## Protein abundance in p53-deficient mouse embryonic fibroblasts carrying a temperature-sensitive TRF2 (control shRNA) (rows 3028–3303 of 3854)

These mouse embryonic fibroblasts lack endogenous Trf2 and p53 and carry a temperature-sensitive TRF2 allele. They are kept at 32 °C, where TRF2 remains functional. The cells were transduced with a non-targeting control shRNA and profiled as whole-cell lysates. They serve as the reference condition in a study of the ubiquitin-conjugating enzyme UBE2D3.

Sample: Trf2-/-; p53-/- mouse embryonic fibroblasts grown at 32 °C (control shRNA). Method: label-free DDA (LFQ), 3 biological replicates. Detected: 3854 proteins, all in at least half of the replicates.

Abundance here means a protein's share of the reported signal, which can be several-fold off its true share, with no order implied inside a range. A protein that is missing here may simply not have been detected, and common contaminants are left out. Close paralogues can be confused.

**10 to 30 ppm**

| Gene name | Name |
| --- | --- |
| Adar | Double-stranded RNA-specific adenosine deaminase |
| Adprs | ADP-ribosylhydrolase ARH3 |
| Akt2 | RAC-beta serine/threonine-protein kinase |
| Aldh1l2 | Mitochondrial 10-formyltetrahydrofolate dehydrogenase |
| Anapc7 | Anaphase-promoting complex subunit 7 |
| Ank2 | Ankyrin-2 |
| App | Amyloid-beta precursor protein |
| Arhgef40 | Rho guanine nucleotide exchange factor 40 |
| Arpc5l | Actin-related protein 2/3 complex subunit 5-like protein |
| Arrb2 | Beta-arrestin-2 |
| Atg16l1 | Autophagy-related protein 16-1 |
| Atl2 | Atlastin-2 |
| Axl | Tyrosine-protein kinase receptor UFO |
| Baiap2l1 | BAR/IMD domain-containing adapter protein 2-like 1 |
| Bcas3 | BCAS3 microtubule associated cell migration factor |
| Brd7 | Bromodomain-containing protein 7 |
| Ca5b | Carbonic anhydrase 5B, mitochondrial |
| Cbr4 | 3-oxoacyl-[acyl-carrier-protein] reductase |
| Ccdc50 | Coiled-coil domain-containing protein 50 |
| Ccdc97 | Coiled-coil domain-containing protein 97 |
| Ccz1 | Vacuolar fusion protein CCZ1 homolog |
| Cdk5rap2 | CDK5 regulatory subunit-associated protein 2 |
| Cds2 | Phosphatidate cytidylyltransferase 2 |
| Cep55 | Centrosomal protein of 55 kDa |
| Chd1 | Chromodomain-helicase-DNA-binding protein 1 |
| Ckap2 | Cytoskeleton-associated protein 2 |
| Clcc1 | Chloride channel CLIC-like protein 1 |
| Col5a2 | Collagen alpha-2(V) chain |
| Col6a2 | Collagen alpha-2(VI) chain |
| Commd1 | COMM domain-containing protein 1 |
| Coq3 | Ubiquinone biosynthesis O-methyltransferase, mitochondrial |
| Coq9 | Ubiquinone biosynthesis protein COQ9, mitochondrial |
| Coro7 | Coronin-7 |
| Cpd | Carboxypeptidase D |
| Ctdspl2 | CTD small phosphatase-like protein 2 |
| Ctps2 | CTP synthase 2 |
| Dck | Deoxycytidine kinase |
| Ddr2 | Discoidin domain-containing receptor 2 |
| Dgat1 | Diacylglycerol O-acyltransferase 1 |
| Dhrs7b | Dehydrogenase/reductase SDR family member 7B |
| Dhx33 | ATP-dependent RNA helicase DHX33 |
| Dnajc21 | DnaJ homolog subfamily C member 21 |
| Dok1 | Docking protein 1 |
| Edc3 | Enhancer of mRNA-decapping protein 3 |
| Eed | Polycomb protein EED |
| Ehbp1 | EH domain-binding protein 1 |
| Ehmt2 | Histone-lysine N-methyltransferase EHMT2 |
| Elmo1 | Engulfment and cell motility protein 1 |
| Epn1 | Epsin-1 |
| Eps15 | Epidermal growth factor receptor substrate 15 |
| Eral1 | GTPase Era, mitochondrial |
| Erbin | Erbin |
| Erlin1 | Erlin-1 |
| Ermp1 | Endoplasmic reticulum metallopeptidase 1 |
| Exoc3 | Exocyst complex component 3 |
| Exoc5 | Exocyst complex component 5 |
| Exoc6b | Exocyst complex component 6B |
| Exoc7 | Exocyst complex component 7 |
| Fam177a1 | Protein FAM177A1 |
| Fam193a | Protein FAM193A |
| Fbln2 | Fibulin-2 |
| Fhl2 | Four and a half LIM domains protein 2 |
| Fnbp4 | Formin-binding protein 4 |
| Focad | Focadhesin |
| Fpgs | Folylpolyglutamate synthase, mitochondrial |
| Galk2 | N-acetylgalactosamine kinase |
| Galnt1 | Polypeptide N-acetylgalactosaminyltransferase 1 |
| Gan | Gigaxonin |
| Git1 | ARF GTPase-activating protein GIT1 |
| Git2 | ARF GTPase-activating protein GIT2 |
| Gk | Glycerol kinase |
| Gkap1 | G kinase-anchoring protein 1 |
| Golga5 | Golgin subfamily A member 5 |
| Gopc | Golgi-associated PDZ and coiled-coil motif-containing protein |
| Gpatch4 | G patch domain-containing protein 4 |
| Gpkow | G-patch domain and KOW motifs-containing protein |
| Gpt2 | Alanine aminotransferase 2 |
| Gtf2b | Transcription initiation factor IIB |
| Gtf2e2 | General transcription factor IIE subunit 2 |
| Gtf3c5 | General transcription factor 3C polypeptide 5 |
| H6pd | GDH/6PGL endoplasmic bifunctional protein |
| Haus4 | HAUS augmin-like complex subunit 4 |
| Heatr5b | HEAT repeat-containing protein 5B |
| Hebp1 | Heme-binding protein 1 |
| Helb | DNA helicase B |
| Hexa | Beta-hexosaminidase subunit alpha |
| Hexim1 | Protein HEXIM1 |
| Hirip3 | HIRA-interacting protein 3 |
| Homer3 | Homer protein homolog 3 |
| Hook2 | Protein Hook homolog 2 |
| Hsdl2 | Hydroxysteroid dehydrogenase-like protein 2 |
| Hspg2 | Basement membrane-specific heparan sulfate proteoglycan core protein |
| Ifitm2 | Interferon-induced transmembrane protein 2 |
| Ift22 | Intraflagellar transport protein 22 homolog |
| Igf1r | Insulin-like growth factor 1 receptor |
| Ikbkb | Inhibitor of nuclear factor kappa-B kinase subunit beta |
| Ilvbl | 2-hydroxyacyl-CoA lyase 2 |
| Inf2 | Inverted formin-2 |
| Ints11 | Integrator complex subunit 11 |
| IntS13 | Integrator complex subunit 13 |
| Ints8 | Integrator complex subunit 8 |
| Ipo13 | Importin-13 |
| Itch | E3 ubiquitin-protein ligase Itchy |
| Itga5 | Integrin alpha-5 |
| Itga6 | Integrin alpha-6 |
| Jund | Transcription factor JunD |
| Kdm2a | Lysine-specific demethylase 2A |
| Kif2c | Kinesin-like protein KIF2C |
| Klhdc4 | Kelch domain-containing protein 4 |
| Klhl11 | Kelch-like protein 11 |
| Knstrn | Small kinetochore-associated protein |
| Lrch2 | Leucine-rich repeat and calponin homology domain-containing protein 2 |
| Lrch3 | DISP complex protein LRCH3 |
| Lrrc8a | Volume-regulated anion channel subunit LRRC8A |
| Lrrc8c | Volume-regulated anion channel subunit LRRC8C |
| Luzp1 | Leucine zipper protein 1 |
| Ly75 | Lymphocyte antigen 75 |
| Manba | Beta-mannosidase |
| Mapk9 | Mitogen-activated protein kinase 9 |
| Mcm3ap | Germinal-center associated nuclear protein |
| Med1 | Mediator of RNA polymerase II transcription subunit 1 |
| Med23 | Mediator of RNA polymerase II transcription subunit 23 |
| Med24 | Mediator of RNA polymerase II transcription subunit 24 |
| Med27 | Mediator of RNA polymerase II transcription subunit 27 |
| Mfn1 | Mitofusin-1 |
| Mia3 | Transport and Golgi organization protein 1 homolog |
| Mical2 | [F-actin]-monooxygenase MICAL2 |
| Mnat1 | CDK-activating kinase assembly factor MAT1 |
| Mphosph6 | M-phase phosphoprotein 6 |
| Mrpl17 | Large ribosomal subunit protein bL17m |
| Mrpl21 | Large ribosomal subunit protein bL21m |
| Mrps11 | Small ribosomal subunit protein uS11m |
| Mrps21 | Small ribosomal subunit protein bS21m |
| Mrrf | Ribosome-recycling factor, mitochondrial |
| Mrtfa | Myocardin-related transcription factor A |
| Mtcl1 | Microtubule cross-linking factor 1 |
| Mtres1 | Mitochondrial transcription rescue factor 1 |
| Mvk | Mevalonate kinase |
| Mxra7 | Matrix-remodeling-associated protein 7 |
| Myo6 | Unconventional myosin-VI |
| Naf1 | H/ACA ribonucleoprotein complex non-core subunit NAF1 |
| Nbea | Neurobeachin |
| Ndufa10 | NADH dehydrogenase [ubiquinone] 1 alpha subcomplex subunit 10, mitochondrial |
| Ndufb4 | NADH dehydrogenase [ubiquinone] 1 beta subcomplex subunit 4 |
| Nek9 | Serine/threonine-protein kinase Nek9 |
| Nelfa | Negative elongation factor A |
| Nelfe | Negative elongation factor E |
| Nfic | Nuclear factor 1 C-type |
| Nit2 | Omega-amidase NIT2 |
| Nol8 | Nucleolar protein 8 |
| Nr2f2 | COUP transcription factor 2 |
| Nubp2 | Cytosolic Fe-S cluster assembly factor NUBP2 |
| Nudcd3 | NudC domain-containing protein 3 |
| Numb | Protein numb homolog |
| Nxn | Nucleoredoxin |
| Ociad2 | OCIA domain-containing protein 2 |
| Optn | Optineurin |
| Os9 | Protein OS-9 |
| Osgep | tRNA N6-adenosine threonylcarbamoyltransferase |
| Pak4 | Serine/threonine-protein kinase PAK 4 |
| Pdcl | Phosducin-like protein |
| Pgs1 | CDP-diacylglycerol--glycerol-3-phosphate 3-phosphatidyltransferase, mitochondrial |
| Pkd2 | Polycystin-2 |
| Plk1 | Serine/threonine-protein kinase PLK1 |
| Plxna1 | Plexin-A1 |
| Pnisr | Arginine/serine-rich protein PNISR |
| Pogz | Pogo transposable element with ZNF domain |
| Pola2 | DNA polymerase alpha subunit B |
| Pold1 | DNA polymerase delta catalytic subunit |
| Polr1b | DNA-directed RNA polymerase I subunit RPA2 |
| Pon2 | Serum paraoxonase/arylesterase 2 |
| Ppp1r10 | Serine/threonine-protein phosphatase 1 regulatory subunit 10 |
| Ppp1r21 | Protein phosphatase 1 regulatory subunit 21 |
| Ppwd1 | Peptidylprolyl isomerase domain and WD repeat-containing protein 1 |
| Prim2 | DNA primase large subunit |
| Prkcd | Protein kinase C delta type |
| Prmt3 | Protein arginine N-methyltransferase 3 |
| Prrc2b | Protein PRRC2B |
| Prune1 | Exopolyphosphatase PRUNE1 |
| Ptcd1 | Pentatricopeptide repeat-containing protein 1, mitochondrial |
| Q8C3W1 | Uncharacterized protein C1orf198 homolog |
| Qtrt1 | Queuine tRNA-ribosyltransferase catalytic subunit 1 |
| Rab22a | Ras-related protein Rab-22A |
| Rab33b | Ras-related protein Rab-33B |
| Rae1 | mRNA export factor |
| Ralb | Ras-related protein Ral-B |
| Rb1cc1 | RB1-inducible coiled-coil protein 1 |
| Recql | ATP-dependent DNA helicase Q1 |
| Rftn2 | Raftlin-2 |
| Rhot1 | Mitochondrial Rho GTPase 1 |
| Rmdn3 | Regulator of microtubule dynamics protein 3 |
| Rnaseh2c | Ribonuclease H2 subunit C |
| Rnf40 | E3 ubiquitin-protein ligase BRE1B |
| Rngtt | mRNA-capping enzyme |
| Rpa3 | Replication protein A 14 kDa subunit |
| Rprd2 | Regulation of nuclear pre-mRNA domain-containing protein 2 |
| Rptor | Regulatory-associated protein of mTOR |
| Rtf2 | Replication termination factor 2 |
| Samd4a | Protein Smaug homolog 1 |
| Sap30bp | SAP30-binding protein |
| Sars2 | Serine--tRNA ligase, mitochondrial |
| Sec14l1 | SEC14-like protein 1 |
| Sec61a2 | Protein transport protein Sec61 subunit alpha isoform 2 |
| Sel1l | Protein sel-1 homolog 1 |
| Sh3bp1 | SH3 domain-binding protein 1 |
| Sipa1l3 | Signal-induced proliferation-associated 1-like protein 3 |
| Slc20a2 | Sodium-dependent phosphate transporter 2 |
| Slc29a1 | Equilibrative nucleoside transporter 1 |
| Slc4a7 | Sodium bicarbonate cotransporter 3 |
| Slu7 | Pre-mRNA-splicing factor SLU7 |
| Smad1 | Mothers against decapentaplegic homolog 1 |
| Smarcd1 | SWI/SNF-related matrix-associated actin-dependent regulator of chromatin subfamily D member 1 |
| Smg8 | Nonsense-mediated mRNA decay factor SMG8 |
| Smndc1 | Survival of motor neuron-related-splicing factor 30 |
| Snap47 | Synaptosomal-associated protein 47 |
| Soat1 | Sterol O-acyltransferase 1 |
| Sorbs3 | Vinexin |
| Sp1 | Transcription factor Sp1 |
| Spc24 | Kinetochore protein Spc24 |
| Specc1l | Cytospin-A |
| Spg7 | Mitochondrial inner membrane m-AAA protease component paraplegin |
| Srek1 | Splicing regulatory glutamine/lysine-rich protein 1 |
| Srgap2 | SLIT-ROBO Rho GTPase-activating protein 2 |
| St7 | Suppressor of tumorigenicity 7 protein |
| Stam | Signal transducing adapter molecule 1 |
| Stim1 | Stromal interaction molecule 1 |
| Stk38 | Serine/threonine-protein kinase 38 |
| Stk4 | Serine/threonine-protein kinase 4 |
| Strip1 | Striatin-interacting protein 1 |
| Strn4 | Striatin-4 |
| Sugp1 | SURP and G-patch domain-containing protein 1 |
| Sun1 | SUN domain-containing protein 1 |
| Suz12 | Polycomb protein Suz12 |
| Tbc1d10b | TBC1 domain family member 10B |
| Tbc1d17 | TBC1 domain family member 17 |
| Tbc1d2 | TBC1 domain family member 2A |
| Tbc1d8b | TBC1 domain family member 8B |
| Tcf3 | Transcription factor E2-alpha |
| Thbs2 | Thrombospondin-2 |
| Thumpd3 | tRNA (guanine(6)-N(2))-methyltransferase THUMP3 |
| Thyn1 | Thymocyte nuclear protein 1 |
| Timm21 | Mitochondrial import inner membrane translocase subunit Tim21 |
| Tle1/Tle4/Tle2 | Transducin-like enhancer protein 1 |
| Tmem201 | Transmembrane protein 201 |
| Trappc13 | Trafficking protein particle complex subunit 13 |
| Trim16 | Tripartite motif-containing protein 16 |
| Ttc9c | Tetratricopeptide repeat protein 9C |
| Tubgcp3 | Gamma-tubulin complex component 3 |
| Tubgcp4 | Gamma-tubulin complex component 4 |
| Ube2s | Ubiquitin-conjugating enzyme E2 S |
| Ubxn6 | UBX domain-containing protein 6 |
| Ufsp2 | Ufm1-specific protease 2 |
| Usp16 | Ubiquitin carboxyl-terminal hydrolase 16 |
| Usp19 | Ubiquitin carboxyl-terminal hydrolase 19 |
| Usp34 | Ubiquitin carboxyl-terminal hydrolase 34 |
| Vhl | von Hippel-Lindau disease tumor suppressor |
| Vps50 | Syndetin |
| Vps51 | Vacuolar protein sorting-associated protein 51 homolog |
| Vps52 | Vacuolar protein sorting-associated protein 52 homolog |
| Wapl | Wings apart-like protein homolog |
| Wdr45b | WD repeat domain phosphoinositide-interacting protein 3 |
| Wdr81 | WD repeat-containing protein 81 |
| Wdr82 | WD repeat-containing protein 82 |
| Wrnip1 | ATPase WRNIP1 |
| Wwox | WW domain-containing oxidoreductase |
| Yap1 | Transcriptional coactivator YAP1 |
| Yars2 | Tyrosine--tRNA ligase, mitochondrial |
| Yipf3 | Protein YIPF3 |
| Ylpm1 | YLP motif-containing protein 1 |
| Zc3h13 | Zinc finger CCCH domain-containing protein 13 |
| Zcchc8 | Zinc finger CCHC domain-containing protein 8 |
| Znf330 | Zinc finger protein 330 |
| Znf830 | Zinc finger protein 830 |
| Znhit6 | Box C/D snoRNA protein 1 |
| Zswim8 | Zinc finger SWIM domain-containing protein 8 |
| Zw10 | Centromere/kinetochore protein zw10 homolog |